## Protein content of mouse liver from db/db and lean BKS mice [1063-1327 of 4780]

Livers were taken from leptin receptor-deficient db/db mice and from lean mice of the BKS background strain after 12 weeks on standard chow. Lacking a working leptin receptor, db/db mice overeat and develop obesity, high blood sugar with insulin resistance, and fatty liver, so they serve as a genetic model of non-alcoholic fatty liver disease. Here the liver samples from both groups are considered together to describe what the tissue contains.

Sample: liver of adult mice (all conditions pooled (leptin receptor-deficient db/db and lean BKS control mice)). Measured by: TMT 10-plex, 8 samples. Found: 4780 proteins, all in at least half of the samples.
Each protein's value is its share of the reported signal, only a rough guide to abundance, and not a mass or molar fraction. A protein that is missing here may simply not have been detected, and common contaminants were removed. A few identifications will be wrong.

Glutathione S-transferase Mu 6 (Gstm6) [O35660]: 0.027%
Transgelin-2 (Tagln2) [Q9WVA4]: 0.027%
Acidic leucine-rich nuclear phosphoprotein 32 family member A (Anp32a) [O35381]: 0.027%
Sulfotransferase 1E1 (Sult1e1) [P49891]: 0.027%
cAMP-dependent protein kinase type I-alpha regulatory subunit (Prkar1a) [Q9DBC7]: 0.027%
L-2-hydroxyglutarate dehydrogenase, mitochondrial (L2hgdh) [Q91YP0]: 0.027%
Fatty acid-binding protein 5 (Fabp5) [Q05816]: 0.027%
Dynactin subunit 2 (Dctn2) [Q99KJ8]: 0.027%
Protein SGT1 homolog (Sugt1) [Q9CX34]: 0.027%
Large ribosomal subunit protein uL11 (Rpl12) [P35979]: 0.027%
Small ribosomal subunit protein uS9 (Rps16) [P14131]: 0.027%
Insulin receptor (Insr) [P15208]: 0.027%
All-trans-retinol 13,14-reductase (Retsat) [Q64FW2]: 0.026%
Dehydrogenase/reductase SDR family member 11 (Dhrs11) [Q3U0B3]: 0.026%
Vacuolar protein sorting-associated protein 52 homolog (Vps52) [Q8C754]: 0.026%
Inter alpha-trypsin inhibitor, heavy chain 4 (Itih4) [A6X935]: 0.026%
Cell cycle control protein 50A (Tmem30a) [Q8VEK0]: 0.026%
Cytochrome b-c1 complex subunit Rieske, mitochondrial (Uqcrfs1) [Q9CR68]: 0.026%
Bifunctional coenzyme A synthase (Coasy) [Q9DBL7]: 0.026%
Ras-related protein Rab-10 (Rab10) [P61027]: 0.026%
Monoacylglycerol lipase ABHD6 (Abhd6) [Q8R2Y0]: 0.026%
Nuclear pore membrane glycoprotein 210 (Nup210) [Q9QY81]: 0.026%
Spectrin beta chain, erythrocytic (Sptb) [P15508]: 0.026%
N-acyl-aromatic-L-amino acid amidohydrolase (carboxylate-forming) (Acy3) [Q91XE4]: 0.026%
Alanine--glyoxylate aminotransferase (Agxt) [O35423]: 0.026%
3-oxoacyl-[acyl-carrier-protein] reductase (Cbr4) [Q91VT4]: 0.026%
Galactose mutarotase (Galm) [Q8K157]: 0.026%
Nicotinamide N-methyltransferase (Nnmt) [O55239]: 0.026%
COP9 signalosome complex subunit 4 (Cops4) [O88544]: 0.026%
Phospholipid hydroperoxide glutathione peroxidase GPX4 (Gpx4) [O70325]: 0.026%
Splicing factor 3B subunit 3 (Sf3b3) [Q921M3]: 0.026%
ATP-dependent (S)-NAD(P)H-hydrate dehydratase (Naxd) [Q9CZ42]: 0.026%
Cytochrome P450 2C44 (Cyp2c23) [E9Q5K4]: 0.026%
Glycerol-3-phosphate acyltransferase 1, mitochondrial (Gpam) [Q61586]: 0.026%
FYVE and coiled-coil domain-containing protein 1 (Fyco1) [Q8VDC1]: 0.026%
Pro-cathepsin H (Ctsh) [P49935]: 0.026%
Selenocysteine-specific elongation factor (Eefsec) [Q9JHW4]: 0.026%
Proteasome subunit beta type-8 (Psmb8) [P28063]: 0.026%
Complement C5 (C5) [P06684]: 0.026%
Coxsackievirus and adenovirus receptor homolog (Cxadr) [P97792]: 0.026%
Synaptosomal-associated protein 23 (Snap23) [O09044]: 0.026%
NADH dehydrogenase [ubiquinone] 1 alpha subcomplex assembly factor 2 (Ndufaf2) [Q59J78]: 0.026%
Myeloid-derived growth factor (Mydgf) [Q9CPT4]: 0.026%
Large ribosomal subunit protein uL6 (Rpl9) [P51410]: 0.026%
Oxaloacetate tautomerase FAHD1, mitochondrial (Fahd1) [Q8R0F8]: 0.026%
Hsp90 co-chaperone Cdc37 (Cdc37) [Q61081]: 0.026%
Enoyl-CoA hydratase domain-containing protein 2, mitochondrial (Echdc2) [Q3TLP5]: 0.026%
Threonine synthase-like 2 (Thnsl2) [Q80W22]: 0.026%
Acetyl-coenzyme A synthetase, cytoplasmic (Acss2) [Q9QXG4]: 0.026%
Large ribosomal subunit protein eL8 (Rpl7a) [P12970]: 0.026%
Poly(rC)-binding protein 2 (Pcbp2/Pcbp3) [Q61990]: 0.026%
Mitofusin-2 (Mfn2) [Q80U63]: 0.026%
FAD synthase (Flad1) [Q8R123]: 0.026%
Phosphoacetylglucosamine mutase (Pgm3) [Q9CYR6]: 0.026%
ATP-dependent RNA helicase DHX30 (Dhx30) [Q99PU8]: 0.025%
Large ribosomal subunit protein uL14 (Rpl23) [P62830]: 0.025%
Small ribosomal subunit protein uS4 (Rps9) [Q6ZWN5]: 0.025%
Small nuclear ribonucleoprotein Sm D2 (Snrpd2) [P62317]: 0.025%
Cullin-3 (Cul3) [Q9JLV5]: 0.025%
Tyrosine-protein phosphatase non-receptor type 11 (Ptpn11) [P35235]: 0.025%
FACT complex subunit SPT16 (Supt16h) [Q920B9]: 0.025%
NADH dehydrogenase [ubiquinone] iron-sulfur protein 8, mitochondrial (Ndufs8) [Q8K3J1]: 0.025%
Ubiquitin-like modifier-activating enzyme ATG7 (Atg7) [Q9D906]: 0.025%
Cytochrome P450 3A25 (Cyp3a25) [O09158]: 0.025%
Cytochrome P450 2C37 (Cyp2c37) [P56654]: 0.025%
Small ribosomal subunit protein uS11 (Rps14) [P62264]: 0.025%
Histone H1.0 (H1-0) [P10922]: 0.025%
Brefeldin A-inhibited guanine nucleotide-exchange protein 1 (Arfgef1) [G3X9K3]: 0.025%
Beta-ureidopropionase (Upb1) [Q8VC97]: 0.025%
Splicing factor 3A subunit 3 (Sf3a3) [Q9D554]: 0.025%
Ufm1-specific protease 2 (Ufsp2) [Q99K23]: 0.025%
Serine/threonine-protein kinase mTOR (Mtor) [Q9JLN9]: 0.025%
Large ribosomal subunit protein eL31 (Rpl31) [P62900]: 0.025%
SWI/SNF-related matrix-associated actin-dependent regulator of chromatin subfamily A member 5 (Smarca5) [Q91ZW3]: 0.025%
Aminoacyl tRNA synthase complex-interacting multifunctional protein 1 (Aimp1) [P31230]: 0.025%
Small ribosomal subunit protein uS15 (Rps13) [P62301]: 0.025%
Choline/ethanolamine kinase (Chkb) [O55229]: 0.025%
Phosphatidylinositol-3-phosphatase SAC1 (Sacm1l) [Q9EP69]: 0.025%
Inositol 1,4,5-trisphosphate-gated calcium channel ITPR2 (Itpr2) [Q9Z329]: 0.025%
Poly(rC)-binding protein 1 (Pcbp1) [P60335]: 0.025%
Acyl-coenzyme A diphosphatase NUDT19 (Nudt19) [P11930]: 0.025%
Large ribosomal subunit protein uL13 (Rpl13a) [P19253]: 0.025%
55 kDa erythrocyte membrane protein (Mpp1) [P70290]: 0.025%
Serine/threonine-protein phosphatase 2A 56 kDa regulatory subunit alpha isoform (Ppp2r5a) [Q6PD03]: 0.025%
Arylamine N-acetyltransferase 2 (Nat2) [P50295]: 0.025%
Epidermal growth factor receptor substrate 15-like 1 (Eps15l1) [Q60902]: 0.025%
Aspartoacylase (Aspa) [Q8R3P0]: 0.025%
C-type lectin domain family 4 member F (Clec4f) [P70194]: 0.025%
FHF complex subunit HOOK interacting protein 2A (Fhip2a) [Q8CDM8]: 0.025%
Double-stranded RNA-binding protein Staufen homolog 1 (Stau1) [Q9Z108]: 0.025%
Transcriptional activator protein Pur-alpha (Pura) [P42669]: 0.025%
Tyrosine-protein phosphatase non-receptor type 23 (Ptpn23) [Q6PB44]: 0.025%
Eukaryotic translation initiation factor 3 subunit M (Eif3m) [Q99JX4]: 0.025%
N-acetyltaurine hydrolase (Pter) [Q60866]: 0.025%
Shootin-1 (Shtn1) [Q8K2Q9]: 0.025%
Hepatocyte growth factor-regulated tyrosine kinase substrate (Hgs) [Q99LI8]: 0.024%
Bifunctional 3'-phosphoadenosine 5'-phosphosulfate synthase 1 (Papss1) [Q60967]: 0.024%
E3 ubiquitin-protein ligase HECTD1 (Hectd1) [Q69ZR2]: 0.024%
Mitogen-activated protein kinase 1 (Mapk1) [P63085]: 0.024%
Antiviral innate immune response receptor RIG-I (Rigi) [Q6Q899]: 0.024%
Starch-binding domain-containing protein 1 (Stbd1) [Q8C7E7]: 0.024%
Ubiquitin-conjugating enzyme E2 L3 (Ube2l3) [P68037]: 0.024%
E3 ubiquitin/ISG15 ligase TRIM25 (Trim25) [Q61510]: 0.024%
NADH dehydrogenase [ubiquinone] 1 alpha subcomplex subunit 7 (Ndufa7) [Q9Z1P6]: 0.024%
Cytochrome P450 4A14 (Cyp4a14) [O35728]: 0.024%
Metaxin-2 (Mtx2) [O88441]: 0.024%
Sideroflexin-2 (Sfxn2) [Q925N2]: 0.024%
2-methoxy-6-polyprenyl-1,4-benzoquinol methylase, mitochondrial (Coq5) [Q9CXI0]: 0.024%
Coronin-1C (Coro1c) [Q9WUM4]: 0.024%
Ubiquitin-like-conjugating enzyme ATG3 (Atg3) [Q9CPX6]: 0.024%
DnaJ homolog subfamily C member 11 (Dnajc11) [Q5U458]: 0.024%
DNA topoisomerase 1 (Top1) [Q04750]: 0.024%
N-myc-interactor (Nmi) [O35309]: 0.024%
1-acyl-sn-glycerol-3-phosphate acyltransferase beta (Agpat2) [Q8K3K7]: 0.024%
Regulator of microtubule dynamics protein 1 (Rmdn1) [Q9DCV4]: 0.024%
Carboxylesterase 1C (Ces1c) [P23953]: 0.024%
Brefeldin A-inhibited guanine nucleotide-exchange protein 2 (Arfgef2) [A2A5R2]: 0.024%
Caspase-6 (Casp6) [O08738]: 0.024%
Fibrillin-1 (Fbn1) [Q61554]: 0.024%
Ubiquitin-protein ligase E3C (Ube3c) [Q80U95]: 0.024%
Ubiquitin carboxyl-terminal hydrolase 4 (Usp4) [P35123]: 0.024%
Small ribosomal subunit protein eS7 (Rps7) [P62082]: 0.024%
Sodium/potassium-transporting ATPase subunit beta-3 (Atp1b3) [P97370]: 0.024%
Lysosomal protective protein (Ctsa) [P16675]: 0.024%
Elongin-C (Eloc) [P83940]: 0.024%
RNA-binding protein FUS (Fus) [P56959]: 0.024%
Heterogeneous nuclear ribonucleoprotein D0 (Hnrnpd) [Q60668]: 0.024%
Malectin (Mlec) [Q6ZQI3]: 0.024%
Pre-mRNA-processing factor 6 (Prpf6) [Q91YR7]: 0.024%
Histone H1.3 (H1-3) [P43277]: 0.024%
Ras-related protein Rab-1B (Rab1b) [Q9D1G1]: 0.024%
L-serine dehydratase/L-threonine deaminase (Sds) [Q8VBT2]: 0.024%
Alpha-N-acetylgalactosaminidase (Naga) [Q9QWR8]: 0.024%
Microtubule-associated protein 4 (Map4) [P27546]: 0.024%
Septin-2 (Septin2) [P42208]: 0.024%
Histamine N-methyltransferase (Hnmt) [Q91VF2]: 0.024%
Serine/threonine-protein phosphatase 6 regulatory subunit 3 (Ppp6r3) [Q922D4]: 0.024%
Tubulin beta-5 chain (Tubb5) [P99024]: 0.024%
Flavin-containing monooxygenase 3 (Fmo3) [P97501]: 0.024%
Protein 4.1 (Epb41) [P48193]: 0.024%
Ethanolamine kinase 2 (Etnk2) [A7MCT6]: 0.023%
Serine/threonine-protein kinase OSR1 (Oxsr1) [Q6P9R2]: 0.023%
ATP-dependent RNA helicase SUPV3L1, mitochondrial (Supv3l1) [Q80YD1]: 0.023%
Large ribosomal subunit protein uL16 (Rpl10/Rpl10l) [Q6ZWV3]: 0.023%
Elongation factor 1-delta (Eef1d) [P57776]: 0.023%
Acireductone dioxygenase (Adi1) [Q99JT9]: 0.023%
N-alpha-acetyltransferase 50 (Naa50) [Q6PGB6]: 0.023%
Kynurenine formamidase (Afmid) [Q8K4H1]: 0.023%
Transferrin receptor protein 1 (Tfrc) [Q62351]: 0.023%
Glutamine amidotransferase-like class 1 domain-containing protein 3, mitochondrial (Gatd3) [Q9D172]: 0.023%
AP-1 complex subunit mu-1 (Ap1m1) [P35585]: 0.023%
26S proteasome non-ATPase regulatory subunit 12 (Psmd12) [Q9D8W5]: 0.023%
Adenosine deaminase (Ada) [P03958]: 0.023%
6-phosphogluconolactonase (Pgls) [Q9CQ60]: 0.023%
ADP-ribosylation factor 6 (Arf6) [P62331]: 0.023%
Spermidine synthase (Srm) [Q64674]: 0.023%
Cysteine and glycine-rich protein 1 (Csrp1) [P97315]: 0.023%
Isopentenyl-diphosphate Delta-isomerase 1 (Idi1) [P58044]: 0.023%
Ras-related protein Rap-1b (Rap1b) [Q99JI6]: 0.023%
RNA-binding protein 14 (Rbm14) [Q8C2Q3]: 0.023%
Ras-related GTP-binding protein A (Rraga) [Q80X95]: 0.023%
Ras-related protein Rab-18 (Rab18) [P35293]: 0.023%
Gelsolin (Gsn) [P13020]: 0.023%
Galactokinase (Galk1) [Q9R0N0]: 0.023%
Poly(U)-binding-splicing factor PUF60 (Puf60) [Q3UEB3]: 0.023%
COP9 signalosome complex subunit 2 (Cops2) [P61202]: 0.023%
Endoplasmic reticulum resident protein 44 (Erp44) [Q9D1Q6]: 0.023%
(3R)-3-hydroxyacyl-CoA dehydrogenase (Hsd17b8) [P50171]: 0.023%
Ubiquitin carboxyl-terminal hydrolase 7 (Usp7) [Q6A4J8]: 0.023%
Cingulin-like protein 1 (Cgnl1) [Q6AW69]: 0.023%
Serine protease hepsin (Hpn) [O35453]: 0.023%
Kinectin (Ktn1) [Q61595]: 0.023%
Vitronectin (Vtn) [P29788]: 0.023%
NADH dehydrogenase [ubiquinone] 1 alpha subcomplex subunit 2 (Ndufa2) [Q9CQ75]: 0.023%
Isocitrate dehydrogenase [NAD] subunit alpha, mitochondrial (Idh3a) [Q9D6R2]: 0.023%
Aldehyde oxidase 3 (Aox3) [G3X982]: 0.023%
Mitochondrial 2-oxoglutarate/malate carrier protein (Slc25a11) [Q9CR62]: 0.023%
Aspartate dehydrogenase domain-containing protein (Aspdh) [Q9DCQ2]: 0.023%
6-phosphofructo-2-kinase/fructose-2,6-bisphosphatase 1 (Pfkfb1) [P70266]: 0.023%
Cleavage stimulation factor subunit 3 (Cstf3) [Q99LI7]: 0.023%
StAR-related lipid transfer protein 5 (Stard5) [Q9EPQ7]: 0.023%
Heterogeneous nuclear ribonucleoprotein A3 (Hnrnpa3) [Q8BG05]: 0.023%
OCIA domain-containing protein 1 (Ociad1) [Q9CRD0]: 0.023%
Ubiquitin-protein ligase E3A (Ube3a) [O08759]: 0.023%
Small ribosomal subunit protein eS19 (Rps19) [Q9CZX8]: 0.023%
DnaJ homolog subfamily A member 3, mitochondrial (Dnaja3) [Q99M87]: 0.023%
Coactosin-like protein (Cotl1) [Q9CQI6]: 0.023%
Ribose-phosphate pyrophosphokinase 1 (Prps1) [Q9D7G0]: 0.023%
Lysosomal alpha-mannosidase (Man2b1) [O09159]: 0.023%
Protein NipSnap homolog 3B (Nipsnap3b) [Q9CQE1]: 0.023%
Cytochrome P450 2C50 (Cyp2c50) [Q91X77]: 0.023%
Disks large homolog 1 (Dlg1) [Q811D0]: 0.023%
Serum paraoxonase/lactonase 3 (Pon3) [Q62087]: 0.023%
DDB1- and CUL4-associated factor 11 (Dcaf11) [Q91VU6]: 0.023%
GRIP1-associated protein 1 (Gripap1) [Q8VD04]: 0.023%
BAG family molecular chaperone regulator 3 (Bag3) [Q9JLV1]: 0.023%
Cytochrome P450 4A10 (Cyp4a10) [O88833]: 0.023%
Prefoldin subunit 3 (Vbp1) [P61759]: 0.023%
Eukaryotic translation initiation factor 3 subunit D (Eif3d) [O70194]: 0.023%
Heterogeneous nuclear ribonucleoprotein H2 (Hnrnph2) [P70333]: 0.023%
General transcription factor II-I (Gtf2i) [Q9ESZ8]: 0.023%
Cytoskeleton-associated protein 5 (Ckap5) [A2AGT5]: 0.023%
Fatty acid-binding protein, intestinal (Fabp2) [P55050]: 0.023%
EF-hand domain-containing protein D2 (Efhd2) [Q9D8Y0]: 0.023%
Cytidine monophosphate-N-acetylneuraminic acid hydroxylase (Cmah) [Q61419]: 0.023%
Protein scribble homolog (Scrib) [Q80U72]: 0.023%
Lysosomal acid lipase/cholesteryl ester hydrolase (Lipa) [Q9Z0M5]: 0.023%
Endoplasmic reticulum transmembrane helix translocase (Atp13a1) [Q9EPE9]: 0.023%
5'-AMP-activated protein kinase subunit gamma-1 (Prkag1) [O54950]: 0.023%
Zinc finger CCCH domain-containing protein 15 (Zc3h15) [Q3TIV5]: 0.022%
Aspartyl aminopeptidase (Dnpep) [Q9Z2W0]: 0.022%
UDP-glucuronosyltransferase 3A2 (Ugt3a2) [Q8JZZ0]: 0.022%
Leucine-rich repeat flightless-interacting protein 1 (Lrrfip1) [Q3UZ39]: 0.022%
Barrier-to-autointegration factor (Banf1) [O54962]: 0.022%
Lysosome membrane protein 2 (Scarb2) [O35114]: 0.022%
Exocyst complex component 1 (Exoc1) [Q8R3S6]: 0.022%
NudC domain-containing protein 1 (Nudcd1) [Q6PIP5]: 0.022%
2-Hydroxyacid oxidase 1 (Hao1) [Q9WU19]: 0.022%
Trafficking protein particle complex subunit 12 (Trappc12) [Q8K2L8]: 0.022%
Glycylpeptide N-tetradecanoyltransferase 1 (Nmt1) [O70310]: 0.022%
26S proteasome non-ATPase regulatory subunit 8 (Psmd8) [Q9CX56]: 0.022%
ATP-binding cassette sub-family C member 3 (Abcc3) [B2RX12]: 0.022%
Ras-related protein Rab-11B (Rab11b/Rab11a) [P46638]: 0.022%
Polymeric immunoglobulin receptor (Pigr) [O70570]: 0.022%
Eukaryotic translation initiation factor 3 subunit I (Eif3i) [Q9QZD9]: 0.022%
Peptidyl-prolyl cis-trans isomerase B (Ppib) [P24369]: 0.022%
3-oxoacyl-[acyl-carrier-protein] synthase, mitochondrial (Oxsm) [Q9D404]: 0.022%
Serrate RNA effector molecule homolog (Srrt) [Q99MR6]: 0.022%
Nicotinamide/nicotinic acid mononucleotide adenylyltransferase 3 (Nmnat3) [Q99JR6]: 0.022%
Deubiquitinating protein VCPIP1 (Vcpip1) [Q8CDG3]: 0.022%
Prostaglandin E synthase 2 (Ptges2) [Q8BWM0]: 0.022%
Large ribosomal subunit protein uL22m (Mrpl22) [Q8BU88]: 0.022%
ER membrane protein complex subunit 2 (Emc2) [Q9CRD2]: 0.022%
Caspase-8 (Casp8) [O89110]: 0.022%
Mitochondrial carrier homolog 2 (Mtch2) [Q791V5]: 0.022%
N-acetyltransferase family 8 member 2 (Nat8f2) [Q8CHQ9]: 0.022%
Protein OS-9 (Os9) [Q8K2C7]: 0.022%
BOS complex subunit NCLN (Ncln) [Q8VCM8]: 0.022%
Leukocyte surface antigen CD47 (Cd47) [Q61735]: 0.022%
GrpE protein homolog 1, mitochondrial (Grpel1) [Q99LP6]: 0.022%
Transcription elongation factor A protein 1 (Tcea1) [P10711]: 0.022%
Ras-related protein Rab-5C (Rab5c) [P35278]: 0.022%
Golgi reassembly-stacking protein 2 (Gorasp2) [Q99JX3]: 0.022%
Serine--tRNA ligase, cytoplasmic (Sars1) [P26638]: 0.022%
Neutral cholesterol ester hydrolase 1 (Nceh1) [Q8BLF1]: 0.022%
15-hydroxyprostaglandin dehydrogenase [NAD(+)] (Hpgd) [Q8VCC1]: 0.022%
Switch-associated protein 70 (Swap70) [Q6A028]: 0.022%
Protein arginine methyltransferase NDUFAF7, mitochondrial (Ndufaf7) [Q9CWG8]: 0.022%
Tumor susceptibility gene 101 protein (Tsg101) [Q61187]: 0.022%
H/ACA ribonucleoprotein complex subunit DKC1 (Dkc1) [Q9ESX5]: 0.022%
Mannosyl-oligosaccharide glucosidase (Mogs) [Q80UM7]: 0.022%
3'(2'),5'-bisphosphate nucleotidase 1 (Bpnt1) [Q9Z0S1]: 0.022%
Charged multivesicular body protein 4b (Chmp4b) [Q9D8B3]: 0.022%
Glutaredoxin-1 (Glrx) [Q9QUH0]: 0.022%
Stomatin-like protein 2, mitochondrial (Stoml2) [Q99JB2]: 0.022%
Mitochondrial adenyl nucleotide antiporter SLC25A25 (Slc25a25) [A2ASZ8]: 0.022%
Serine/threonine-protein phosphatase CPPED1 (Cpped1) [Q8BFS6]: 0.022%
Peroxisomal membrane protein PEX14 (Pex14) [Q9R0A0]: 0.022%
Protein unc-45 homolog A (Unc45a) [Q99KD5]: 0.022%
Elongator complex protein 1 (Elp1) [Q7TT37]: 0.022%
cAMP-dependent protein kinase catalytic subunit beta (Prkacb) [P68181]: 0.022%
BAR/IMD domain-containing adapter protein 2-like 1 (Baiap2l1) [Q9DBJ3]: 0.022%
ATP-binding cassette sub-family F member 1 (Abcf1) [Q6P542]: 0.022%
Beta-2-glycoprotein 1 (Apoh) [Q01339]: 0.022%
Mitochondrial import inner membrane translocase subunit Tim8 A (Timm8a1) [Q9WVA2]: 0.022%